Danio rerio endoub – Uridylate-specific endoribonuclease B

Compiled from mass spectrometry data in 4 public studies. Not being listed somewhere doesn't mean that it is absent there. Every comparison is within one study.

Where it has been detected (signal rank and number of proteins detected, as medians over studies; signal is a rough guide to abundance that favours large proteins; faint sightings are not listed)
larva; rank 1600 of 6000 (1 study)
sperm; rank 2900 of 4700 (1 study)
embryo; rank 4900 of 7700 (1 study)

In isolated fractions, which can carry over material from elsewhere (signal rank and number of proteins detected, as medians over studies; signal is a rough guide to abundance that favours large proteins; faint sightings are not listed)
lens, nucleus; rank 190 of 1500 (1 study)
lens, cortex; rank 370 of 1600 (1 study)